Smarcc2 (SWI/SNF complex subunit SMARCC2) in Mus musculus (entries 1 to 209 of 419)

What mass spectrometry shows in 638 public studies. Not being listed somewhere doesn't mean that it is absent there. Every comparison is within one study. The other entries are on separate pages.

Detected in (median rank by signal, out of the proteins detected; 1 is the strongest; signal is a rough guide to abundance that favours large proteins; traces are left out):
  Hoxb8-derived neutrophils [rank 180 of 3900 (1 study)]
  Hoxb8 progenitor cells [rank 200 of 4800 (1 study)]
  spleen T cells [rank 200 of 3300 (1 study)]
  lymph node T cells [rank 340 of 7000 (1 study)]
  hepatoma cells [rank 390 of 8600 (1 study)]
  B cells [rank 330 of 6000 (3 studies, 270 to 540)]
  induced regulatory T cells [rank 300 of 3800 (1 study)]
  activated CD4+ T cells [rank 350 of 4600 (2 studies, 330 to 380)]
  forebrain [rank 450 of 7600 (1 study)]
  embryo head [rank 460 of 7400 (1 study)]
  spleen B cells [rank 410 of 5900 (2 studies, 350 to 470)]
  cortical projection neurons [rank 200 of 1400 (1 study)]
  colon epithelium (Mus musculus with Citrobacter rodentium) [rank 450 of 6300 (1 study)]
  glomerular endothelial cells [rank 360 of 4000 (1 study)]
  cortical neurons (Mus musculus with West Nile virus) [rank 410 of 4800 (1 study)]
  naive CD4+ T cells [rank 370 of 3500 (4 studies, 280 to 820)]
  inhibitory forebrain neurons [rank 390 of 3800 (1 study)]
  mesangial cells [rank 380 of 3500 (1 study)]
  CD4+ T cells [rank 510 of 6100 (9 studies, middle half 360 to 710)]
  spinal cord stem cell cultures [rank 460 of 4900 (1 study)]
  MIN6 cells [rank 510 of 5600 (2 studies, 430 to 600)]
  blood basophils [rank 420 of 3700 (1 study)]
  bone marrow inflammatory monocytes [rank 570 of 6700 (1 study)]
  microglia [rank 550 of 6100 (8 studies, middle half 480 to 1000)]
  preMegE bone marrow progenitors [rank 460 of 4200 (1 study)]
  cortical cultures (Mus musculus with Human alphaherpesvirus 1) [rank 470 of 4100 (1 study)]
  dorsal root ganglion macrophages [rank 320 of 1900 (1 study)]
  neocortex [rank 530 of 5100 (1 study)]
  peritoneal mast cells [rank 530 of 4700 (1 study)]
  T cells [rank 580 of 5100 (4 studies, 240 to 1600)]
  NSC-34 cells [rank 650 of 6300 (1 study)]
  liver sinusoidal endothelial cells [rank 680 of 6500 (1 study)]
  naive CD8+ T cells [rank 580 of 4700 (2 studies, 480 to 680)]
  preCFU-E bone marrow progenitors [rank 570 of 4400 (1 study)]
  Th2 cells [rank 730 of 7200 (2 studies, 690 to 770)]
  ML-1 cells [rank 740 of 7000 (1 study)]
  neural retina [rank 700 of 6200 (2 studies, 650 to 760)]
  forebrain excitatory neurons [rank 640 of 4700 (1 study)]
  liver endothelial cells [rank 600 of 4100 (1 study)]
  cortical thymic epithelial cells [rank 510 of 2900 (1 study)]
  peritoneal exudate cells [rank 650 of 4700 (1 study)]
  activated B cells [rank 850 of 7800 (2 studies, 620 to 1100)]
  embryonic cerebral cortex [rank 760 of 6200 (2 studies, 720 to 800)]
  AML cells [rank 750 of 5600 (1 study)]
  bone marrow neutrophils [rank 630 of 4000 (3 studies, 510 to 680)]
  natural killer cells [rank 680 of 4600 (1 study)]
  heart endothelial cells [rank 290 of 820 (1 study)]
  fibroblasts [rank 820 of 6400 (2 studies, 660 to 990)]
  cortical cultures [rank 540 of 2700 (2 studies, 500 to 570)]
  neural progenitor cells [rank 510 of 2400 (3 studies, 430 to 3500)]
  lineage-negative bone marrow cells [rank 670 of 4000 (1 study)]
  dendritic cells [rank 250 of 560 (1 study)]
  cortical GFP-negative cells [rank 680 of 3900 (2 studies, 660 to 700)]
  cortical astrocytes [rank 880 of 6500 (1 study)]
  blood progenitor cells [rank 1000 of 8300 (1 study)]
  cortical neurons [rank 770 of 4900 (9 studies, middle half 420 to 1200)]
  thalamus [rank 1100 of 8800 (1 study)]
  preosteoclasts [rank 850 of 5600 (1 study)]
  bone marrow pro/pre-B cells [rank 760 of 4200 (1 study)]
  glomeruli [rank 1200 of 9700 (1 study)]
  marginal zone B cells [rank 840 of 4900 (1 study)]
  splenic marginal zone B cells [rank 840 of 4900 (1 study)]
  type II pneumocytes [rank 490 of 1600 (1 study)]
  MutuDC cells [rank 980 of 6400 (1 study)]
  intestine [rank 1100 of 7600 (3 studies, 940 to 1500)]
  Y1 cells [rank 730 of 3400 (1 study)]
  lung endothelial cells [rank 380 of 900 (1 study)]
  cone photoreceptors [rank 430 of 1100 (1 study)]
  spleen [rank 1000 of 6600 (11 studies, middle half 630 to 1300)]
  hematopoietic stem cells [rank 920 of 5100 (2 studies, 540 to 1300)]
  diaphragm [rank 1000 of 6100 (1 study)]
  activated splenocytes [rank 930 of 5000 (1 study)]
  bone marrow [rank 870 of 4400 (4 studies, 260 to 1500)]
  colon epithelial cells [rank 910 of 4700 (5 studies, 450 to 1800)]
  alveolar type 2 cells [rank 810 of 3700 (1 study)]
  spinal cord neural stem cells [rank 990 of 5400 (1 study)]
  MH22a cells [rank 1100 of 6300 (1 study)]
  lung neutrophils [rank 860 of 4000 (2 studies, 760 to 960)]
  retina [rank 760 of 3100 (15 studies, middle half 410 to 920)]
  bone marrow-derived dendritic cells [rank 740 of 2900 (2 studies, 610 to 860)]
  RAW264.7 cells [rank 980 of 5100 (4 studies, 300 to 2400)]
  NIH-3T3 cells [rank 980 of 4900 (7 studies, 540 to 2000)]
  N9 microglia [rank 1100 of 6300 (1 study)]
  dentate gyrus granule cell layer [rank 870 of 3700 (1 study)]
  thymus [rank 1300 of 7900 (2 studies, 1200 to 1400)]
  ovary [rank 1200 of 6900 (2 studies, 560 to 1800)]
  skin fibroblasts [rank 1100 of 5400 (1 study)]
  lung fibroblasts [rank 1200 of 7100 (1 study)]
  kidney medullary cells [rank 960 of 4200 (1 study)]
  mast cells [rank 1200 of 6600 (1 study)]
  primary neurons [rank 1400 of 9200 (1 study)]
  gastric epithelial cells [rank 980 of 4400 (1 study)]
  neuroblastoma tumor [rank 1400 of 8200 (2 studies, 680 to 2100)]
  podocytes [rank 1100 of 5500 (2 studies, 550 to 1700)]
  γδT17 cells [rank 1200 of 6100 (1 study)]
  tenocytes [rank 1200 of 6200 (1 study)]
  bone marrow monocytes [rank 1000 of 4100 (1 study)]
  rod photoreceptors [rank 510 of 1100 (1 study)]
  hematopoietic progenitor cells [rank 1300 of 6600 (1 study)]
  skeletal muscle endothelial cells [rank 450 of 810 (1 study)]
  large intestine [rank 1300 of 7300 (1 study)]
  CD8+ T cells [rank 1300 of 6500 (14 studies, middle half 840 to 1700)]
  mIMCD-3 cells [rank 1100 of 5100 (2 studies, 760 to 1500)]
  nucleus accumbens [rank 1200 of 5400 (1 study)]
  intestinal epithelial cells [rank 1400 of 7300 (1 study)]
  CLU177 cells [rank 1000 of 4100 (1 study)]
  ileum [rank 1300 of 6100 (1 study)]
  splenic CD4+ T cells [rank 690 of 1700 (1 study)]
  lung adenocarcinoma cells [rank 1200 of 5500 (1 study)]
  leukemia stem cells [rank 1300 of 6100 (2 studies, 630 to 2000)]
  bone marrow-derived dendritic cells (Mus musculus with Murine coronavirus) [rank 850 of 2600 (1 study)]
  Th17 cells [rank 1100 of 4600 (2 studies, 640 to 1600)]
  macrophages [rank 1200 of 5500 (2 studies, 1200 to 1300)]
  cerebral microvessels [rank 820 of 2300 (1 study)]
  fetal liver HSPCs [rank 1100 of 3800 (1 study)]
  bone marrow-derived macrophages [rank 1200 of 5100 (11 studies, middle half 920 to 1500)]
  muscle [rank 1000 of 3500 (1 study)]
  round spermatids [rank 1400 of 6100 (2 studies, 1300 to 1400)]
  distal colon [rank 1400 of 6000 (1 study)]
  gonadal white adipocytes [rank 1500 of 7600 (1 study)]
  LLC cells [rank 1300 of 5500 (1 study)]
  alveolar macrophages [rank 1100 of 4000 (1 study)]
  pancreas [rank 1500 of 7000 (3 studies, 840 to 2900)]
  forepaw [rank 1100 of 3500 (1 study)]
  cultured microglia [rank 1500 of 7000 (1 study)]
  splenic red pulp macrophages [rank 1400 of 6400 (1 study)]
  stomach [rank 1600 of 7700 (3 studies, 1600 to 2400)]
  glomerulus [rank 1200 of 4200 (5 studies, 780 to 1500)]
  proximal colon [rank 1400 of 5900 (1 study)]
  liver-recruited macrophages [rank 1200 of 4600 (1 study)]
  sublingual gland [rank 1100 of 3900 (1 study)]
  J774A.1 cells [rank 1400 of 5900 (1 study)]
  T-cell blasts [rank 1200 of 4100 (1 study)]
  spermatocytes [rank 1500 of 7000 (1 study)]
  pancreatic epithelial cells [rank 1400 of 5400 (1 study)]
  pancreatic cancer cells [rank 1600 of 7100 (1 study)]
  hippocampal CA pyramidal cell layer [rank 1200 of 3800 (1 study)]
  reprogrammed hepatocytes [rank 1200 of 3800 (1 study)]
  Hoxb8-FL cells [rank 970 of 2600 (1 study)]
  cardiac outflow tract [rank 1500 of 6200 (1 study)]
  testis [rank 1500 of 5900 (7 studies, 170 to 1900)]
  brain endothelial cells [rank 1200 of 3700 (6 studies, 440 to 2400)]
  colon (Mus musculus with Citrobacter rodentium) [rank 1300 of 4700 (1 study)]
  cytotoxic T cells [rank 1600 of 6600 (5 studies, 870 to 1700)]
  cecum [rank 1300 of 4200 (1 study)]
  heart left ventricle [rank 1400 of 4600 (4 studies, 930 to 2800)]
  IMG microglial cells [rank 1800 of 7700 (2 studies, 1400 to 2100)]
  thoracic aorta [rank 1800 of 7900 (1 study)]
  pancreatic islets [rank 1500 of 5900 (5 studies, 940 to 1800)]
  lung [rank 1500 of 5400 (20 studies, middle half 1200 to 1700)]
  back skin [rank 1200 of 3600 (1 study)]
  TtT/GF cells [rank 910 of 2000 (1 study)]
  C2C12 myotubes [rank 1500 of 5400 (2 studies, 1400 to 1600)]
  Paneth cells (Mus musculus with Salmonella enterica) [rank 1400 of 4600 (1 study)]
  C2C12 cells [rank 1600 of 6100 (2 studies, 1400 to 1800)]
  skin [rank 1500 of 5500 (2 studies, 1500 to 1600)]
  B16-F10 cells [rank 1800 of 7400 (1 study)]
  cornea [rank 700 of 1100 (1 study)]
  prefrontal cortex [rank 1600 of 5600 (4 studies, 1100 to 2200)]
  pre-B cells [rank 1100 of 3000 (2 studies, 980 to 1300)]
  cancer-associated fibroblasts [rank 1500 of 5500 (1 study)]
  Paneth cells [rank 1400 of 4600 (1 study)]
  dorsal root ganglion [rank 1900 of 7900 (3 studies, 560 to 2500)]
  Neuro-2a cells [rank 1500 of 5200 (2 studies, 890 to 2200)]
  peritoneal macrophages [rank 1800 of 6800 (1 study)]
  muscle stem cells [rank 1600 of 5900 (2 studies, 960 to 2300)]
  kidney glomerulus [rank 2000 of 8800 (1 study)]
  cultured hippocampal neurons [rank 1400 of 4400 (1 study)]
  spinal cord macrophages [rank 2000 of 8400 (1 study)]
  olfactory bulb [rank 1300 of 3600 (3 studies, 960 to 1400)]
  neural stem cells [rank 1300 of 3700 (4 studies, 940 to 1800)]
  cerebellum [rank 1300 of 3600 (11 studies, middle half 1100 to 1500)]
  submandibular gland [rank 1400 of 3900 (1 study)]
  cortico-hippocampal neurons [rank 1400 of 3800 (1 study)]
  brain [rank 1600 of 5200 (40 studies, middle half 1000 to 2100)]
  hepatocytes [rank 1900 of 7100 (2 studies, 1900 to 2000)]
  astrocytes [rank 1900 of 6800 (2 studies, 1300 to 2500)]
  bEnd.3 cells [rank 1700 of 5300 (2 studies, 890 to 2500)]
  LSK hematopoietic stem and progenitor cells [rank 900 of 1500 (1 study)]
  embryonic fibroblasts [rank 1700 of 5300 (24 studies, middle half 1200 to 2000)]
  forearm bone [rank 1900 of 6400 (1 study)]
  gonadal adipose tissue [rank 1900 of 6400 (1 study)]
  calvarial osteoblasts [rank 1600 of 4800 (1 study)]
  cerebral cortex [rank 1600 of 4800 (14 studies, middle half 1100 to 2200)]
  kidney abscess (Mus musculus with Staphylococcus aureus) [rank 1100 of 2100 (1 study)]
  CGR8 cells [rank 1800 of 6000 (1 study)]
  intestinal crypts [rank 1500 of 3800 (2 studies, 1200 to 1700)]
  Hoxb8-derived macrophages [rank 1700 of 5100 (2 studies, 1700 to 1800)]
  kidney [rank 1800 of 5500 (22 studies, middle half 1600 to 1900)]
  hypothalamus [rank 1900 of 6200 (6 studies, 1400 to 3300)]
  immortalized bone marrow-derived macrophages [rank 1600 of 4400 (5 studies, 1300 to 2000)]
  small intestine [rank 1900 of 6000 (2 studies, 1300 to 2500)]
  paw skin [rank 2000 of 6900 (2 studies, 1900 to 2100)]
  pelvis [rank 1900 of 6100 (1 study)]
  Hepa 1-6 cells [rank 2200 of 7800 (1 study)]
  femur [rank 1900 of 6200 (1 study)]
  B16 cells [rank 1800 of 5600 (1 study)]
  aorta [rank 1600 of 4400 (3 studies, 600 to 1900)]
  BMA3.1A7 cells [rank 1900 of 5500 (1 study)]
  NCU10K cells [rank 1500 of 3600 (1 study)]
  blood myeloid cells [rank 2000 of 6000 (1 study)]
  Ba/F3 cells [rank 1800 of 4900 (3 studies, 1400 to 1800)]
  tendon [rank 1400 of 3000 (2 studies, 1300 to 1500)]
  cochlea [rank 990 of 1500 (1 study)]
  BV-2 cells [rank 2000 of 6100 (4 studies, 1100 to 2600)]
  iKras PDAC cells [rank 1900 of 5100 (1 study)]
  jejunum [rank 1900 of 5400 (3 studies, 1500 to 2600)]
  dentate gyrus [rank 1600 of 3800 (2 studies)]
  intestinal organoids [rank 1800 of 4600 (3 studies, 1500 to 3100)]